**Toxoplasma gondii TGGT1_263990 Uncharacterized protein**

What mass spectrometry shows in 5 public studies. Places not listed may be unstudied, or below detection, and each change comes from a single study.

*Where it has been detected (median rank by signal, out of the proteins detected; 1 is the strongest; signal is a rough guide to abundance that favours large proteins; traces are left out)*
- tachyzoites [rank 1100 of 4400 (3 studies, 960 to 2400)]
- cultured cells [rank 1500 of 2600 (1 study)]

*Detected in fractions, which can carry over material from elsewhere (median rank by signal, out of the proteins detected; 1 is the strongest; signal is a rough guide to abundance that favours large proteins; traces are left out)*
- tachyzoites, cytoskeleton [rank 270 of 980 (1 study)]